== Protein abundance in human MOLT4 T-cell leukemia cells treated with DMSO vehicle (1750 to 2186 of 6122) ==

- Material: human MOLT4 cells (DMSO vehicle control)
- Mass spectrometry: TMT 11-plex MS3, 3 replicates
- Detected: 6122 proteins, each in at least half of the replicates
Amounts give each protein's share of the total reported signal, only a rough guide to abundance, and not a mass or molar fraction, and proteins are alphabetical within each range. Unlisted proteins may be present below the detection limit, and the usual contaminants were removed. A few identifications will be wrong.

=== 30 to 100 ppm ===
gene_name	accession
AAMP	Q13685
AASDHPPT	Q9NRN7
ABCB7	O75027
ABI1	Q8IZP0
ACAA1	P09110
ACADVL	P49748
ACBD7	Q8N6N7
ACOT9	Q9Y305
ACSL4	O60488
ACSS1	Q9NUB1
ACTR1B	P42025
ADA2	Q9NZK5
ADD1	P35611
ADPRS	Q9NX46
AFG2A	Q8NB90
AGO2	Q9UKV8
AHCYL1	O43865
AHNAK2	Q8IVF2
AK4	P27144
AKAP8	O43823
AKAP8L	Q9ULX6
AKR7A2	O43488
AKT1	P31749
ALDH7A1	P49419
AMPD2	Q01433
ANKHD1	Q8IWZ3
AP1M1	Q9BXS5
ARFGAP2	Q8N6H7
ARHGAP17	Q68EM7
ARHGAP25	P42331
ARHGEF6	Q15052
ARID2	Q68CP9
ARIH1	Q9Y4X5
ARL1	P40616
ARL2	P36404
ARL3	P36405
ARL6IP5	O75915
ARL8B	Q9NVJ2
ARMC6	Q6NXE6
ASAH1	Q13510
ASH2L	Q9UBL3
ASRGL1	Q7L266
ASS1	P00966
ATAD3B	Q5T9A4
ATOX1	O00244
ATP1B3	P54709
ATP5PF	P18859
BAG5	Q9UL15
BCAT2	O15382
BICD2	Q8TD16
BLM	P54132
BPTF	Q12830
BRK1	Q8WUW1
C19orf53	Q9UNZ5
CACTIN	Q8WUQ7
CAMK2G	Q5SWX3
CARMIL2	Q6F5E8
CBX1	P83916
CD3D	P04234
CD9	P21926
CDCA2	Q69YH5
CDCA8	Q53HL2
CDK12	Q9NYV4
CDV3	Q9UKY7
CENPC	Q03188
CENPH	Q9H3R5
CENPV	Q7Z7K6
CEP131	Q9UPN4
CHAF1B	Q13112
CHD1	O14646
CHMP2A	O43633
CHMP2B	Q9UQN3
CHMP4A	E9PQI5
CHMP5	Q9NZZ3
CHTF18	Q8WVB6
CIRBP	Q14011
CISD2	Q8N5K1
CIT	O14578
CKAP2	Q8WWK9
CMSS1	Q9BQ75
CNOT3	O75175
CNOT9	Q92600
COLGALT1	Q8NBJ5
COPE	O14579
COPS6	Q7L5N1
COPS7B	Q9H9Q2
CPSF1	Q10570
CPSF2	Q9P2I0
CPSF4	O95639
CREB1	P16220
CROCC	Q5TZA2
CSTF1	Q05048
CSTF2	P33240
CTR9	Q6PD62
CUL1	Q13616
CUL4A	Q13619
CYB5B	O43169
CYB5R3	P00387
DAP3	P51398
DCK	P27707
DCPS	Q96C86
DCTN4	Q9UJW0
DDX20	Q9UHI6
DDX55	Q8NHQ9
DHX38	Q92620
DLAT	P10515
DNAJB11	Q9UBS4
DNAJB6	O75190
DNAJC11	Q9NVH1
DNAJC13	O75165
DNAJC19	Q96DA6
DNPEP	Q9ULA0
DOCK8	Q8NF50
DPF2	Q92785
DRAP1	Q14919
DTX3L	Q8TDB6
DUS3L	Q96G46
ECI2	O75521
EDC3	Q96F86
EEA1	Q15075
EEF1E1	O43324
EIF2B3	Q9NR50
EIF3K	Q9UBQ5
ELF1	P32519
ELP3	Q9H9T3
ENOPH1	Q9UHY7
ERBIN	Q96RT1
ERGIC1	Q969X5
ERI1	Q8IV48
ESCO2	Q56NI9
ETFDH	Q16134
EXOC2	Q96KP1
EXOC5	O00471
EXOC8	Q8IYI6
EXOSC7	Q15024
EXOSC8	Q96B26
EXOSC9	Q06265
EZH2	Q15910
FAF2	Q96CS3
FAHD2A	Q96GK7
FANCD2	Q9BXW9
FKBP15	Q5T1M5
FNTA	P49354
FRG1	Q14331
GABARAPL2	P60520
GADD45GIP1	Q8TAE8
GALK1	P51570
GAR1	Q9NY12
GBF1	Q92538
GCC2	Q8IWJ2
GCDH	Q92947
GCLM	P48507
GDI1	P31150
GGCT	O75223
GID8	Q9NWU2
GIGYF2	Q6Y7W6
GIMAP5	Q96F15
GIT1	Q9Y2X7
GLYR1	Q49A26
GMPR2	Q9P2T1
GNA13	Q14344
GNAQ	P50148
GNE	Q9Y223
GOLGA2	Q08379
GORASP2	Q9H8Y8
GPALPP1	Q8IXQ4
GPHN	Q9NQX3
GPKOW	Q92917
GRHPR	Q9UBQ7
GRK2	P25098
GSK3B	P49841
GTF2E2	P29084
GTF3C1	Q12789
GTF3C5	Q9Y5Q8
HDHD5	Q9BXW7
HLTF	Q14527
HMGN2	P05204
HMGN3	Q15651
HMOX2	P30519
HTT	P42858
IAH1	Q2TAA2
IGF2R	P11717
IKZF1	Q13422
ILKAP	Q9H0C8
IPO11	Q9UI26
IRF2BP1	Q8IU81
ITCH	Q96J02
ITM2A	O43736
IWS1	Q96ST2
JPT1	Q9UK76
JPT2	Q9H910
KIAA1143	Q96AT1
KRR1	Q13601
LEO1	Q8WVC0
LGALS9	O00182
LIMS1/LIMS2	P48059
LIPA	P38571
LSM14A	Q8ND56
LSM14B	Q9BX40
LUC7L	Q9NQ29
LYPLA2	O95372
MAP2K1	Q02750
MAP2K6	P52564
MAP4K4	A0A0D9SEY1
MAPK14	Q16539
MDN1	Q9NU22
MESD	Q14696
MGMT	P16455
MIA3	Q5JRA6
MIX23	Q4VC31
MMS19	Q96T76
MPP1	Q00013
MRPL37	Q9BZE1
MRPL47	Q9HD33
MRPL49	Q13405
MRPS27	Q92552
MTPAP	Q9NVV4
MYCBP2	O75592
NAA25	Q14CX7
NAGK	Q9UJ70
NANS	Q9NR45
NBAS	A2RRP1
NCLN	Q969V3
NCOA5	Q9HCD5
NDC80	O14777
NDUFA12	Q9UI09
NDUFA13	Q9P0J0
NDUFA4	O00483
NDUFB11	Q9NX14
NDUFB6	O95139
NDUFC2/NDUFC2-KCTD14	O95298
NDUFS4	O43181
NDUFV1	P49821
NELFA	Q9H3P2
NENF	Q9UMX5
NGLY1	Q96IV0
NINJ2	Q9NZG7
NIPSNAP1	Q9BPW8
NMRAL1	Q9HBL8
NOC4L	Q9BVI4
NOL6	Q9H6R4
NOL8	Q76FK4
NOP14	P78316
NRAS	P01111
NSDHL	Q15738
NT5DC1	Q5TFE4
NUCKS1	Q9H1E3
NUP58	Q9BVL2
NUP88	Q99567
NVL	O15381
OARD1	Q9Y530
OCIAD1	Q9NX40
OCIAD2	Q56VL3
OGT	O15294
PAFAH1B3	Q15102
PAG1	Q9NWQ8
PARP14	Q460N5
PAXBP1	Q9Y5B6
PBDC1	Q9BVG4
PC	P11498
PCF11	O94913
PDCD10	Q9BUL8
PDCL3	Q9H2J4
PDE12	Q6L8Q7
PDHA1	P08559
PDLIM5	Q96HC4
PEX19	P40855
PGK2	P07205
PGM2L1	Q6PCE3
PGP	A6NDG6
PGRMC2	O15173
PHF10	Q8WUB8
PIN1	Q13526
PIN4	Q9Y237
PLEC	Q15149
PLEKHA2	Q9HB19
PLRG1	O43660
PLS1	Q14651
PMM2	O15305
PMPCA	Q10713
POLDIP2	Q9Y2S7
POLR1C	O15160
POLR2G	P62487
POLR2H	P52434
POLR2J/POLR2J2/POLR2J3	P52435
POLR3A	O14802
POP1	Q99575
POR	P16435
PPIE	Q9UNP9
PPIF	P30405
PPIL3	Q9H2H8
PPIL4	Q8WUA2
PPP1R8	Q12972
PRDX4	Q13162
PRIM2	P49643
PRKCB	P05771
PRKCQ	Q04759
PRMT3	O60678
PRPF38B	Q5VTL8
PRPS1	P60891
PRRC2A	P48634
PRXL2A	Q9BRX8
PSMD9	O00233
PTK7	Q13308
PTRHD1	Q6GMV3
PUM3	Q15397
PURA	Q00577
QRICH1	Q2TAL8
RAC2	P15153
RACGAP1	Q9H0H5
RANBP3	B7Z7F3
RAP2B	P61225
RBIS	Q8N0T1
RBM27	Q9P2N5
RBM34	P42696
RCOR1	Q9UKL0
RDX	P35241
REPS1	Q96D71
RER1	O15258
RFC3	P40938
RFX5	P48382
RNF214	Q8ND24
ROCK1	Q13464
RP2	O75695
RPA2	P15927
RPL37	P61927
RPL37A	P61513
RRP15	Q9Y3B9
RRP7A	Q9Y3A4
RWDD1	Q9H446
SARS2	Q9NP81
SASH3	O75995
SCML2	Q9UQR0
SCPEP1	Q9HB40
SCRIB	Q14160
SEC11A	P67812
SEC16A	O15027
SEC61A1	P61619
SEH1L	Q96EE3
SEMA4D	Q92854
SF3B5	Q9BWJ5
SH3GLB1	Q9Y371
SLC16A1	P53985
SLC1A5	Q15758
SLC25A24	Q6NUK1
SLC25A4	P12235
SMAP2	Q8WU79
SMARCAD1	Q9H4L7
SMARCD2	Q92925
SMN1	Q16637
SMNDC1	O75940
SNAP29	O95721
SNRPE	P62304
SNRPF	P62306
SNX12	Q9UMY4
SNX2	O60749
SPC25	Q9HBM1
SPCS2	Q15005
SPN	P16150
SPTLC1	O15269
SQOR	Q9Y6N5
SRP19	P09132
SSR1	P43307
SSR4	P51571
STK39	Q9UEW8
STXBP3	O00186
SUGP2	Q8IX01
SUMO1	P63165
SUN2	Q9UH99
TACC1	O75410
TAF4	O00268
TAP1	Q03518
TBC1D4	O60343
TBC1D5	Q92609
TBL3	Q12788
TBRG4	Q969Z0
TDP1	Q9NUW8
TFIP11	Q9UBB9
THOC3	Q96J01
THOC5	Q13769
THOC6	Q86W42
TIMM50	Q3ZCQ8
TMED10	P49755
TMED9	Q9BVK6
TMEM33	P57088
TMEM43	Q9BTV4
TNFAIP8	O95379
TOMM22	Q9NS69
TOMM5	Q8N4H5
TOX4	O94842
TRA2A	Q13595
TRBV20-1	A0A075B6N2
TRIP13	Q15645
TRNT1	Q96Q11
TTI1	O43156
TUBGCP3	Q96CW5
TXNDC12	O95881
TYMS	P04818
UAP1	Q16222
UBE2C	O00762
UBE2G1	P62253
UBE2L6	O14933
UBE2S	Q16763
UBE2T	Q9NPD8
UBE2V1	Q13404
UBQLN1	Q9UMX0
UPF2	Q9HAU5
UPF3B	Q9BZI7
UQCRH	P07919
URB2	Q14146
USP48	Q86UV5
USP8	P40818
UTP11	Q9Y3A2
UTP14A	Q9BVJ6
UTP20	O75691
UTP4	Q969X6
UTP6	Q9NYH9
UTRN	P46939
VASP	P50552
VCL	P18206
VIRMA	Q69YN4
VPS26A	O75436
VPS4A	Q9UN37
WDR18	Q9BV38
WDR3	Q9UNX4
WDR43	Q15061
WDR5	P61964
WDR70	Q9NW82
XRCC1	P18887
YBX3	P16989
YTHDF2	Q9Y5A9
YY1	P25490
ZCCHC8	Q6NZY4
ZMYM2	Q9UBW7
ZNF638	Q14966
ZPR1	O75312
ZW10	O43264